Title: 3-Oxochenodeoxycholic acid

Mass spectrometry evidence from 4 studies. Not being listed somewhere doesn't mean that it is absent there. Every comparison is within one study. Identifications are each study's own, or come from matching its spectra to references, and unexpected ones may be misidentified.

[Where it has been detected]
blood serum (Homo sapiens) — 3 studies
feces (Homo sapiens) — 1 study

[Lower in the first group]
serum of male student race-walking athletes | 3 h recovery after race walk vs before race walk | 3× (n=19)
serum of adults with cholelithiasis vs serum of adults | cholelithiasis with Liver-Gallbladder Damp-Heat syndrome vs healthy | 1.8× (n=28)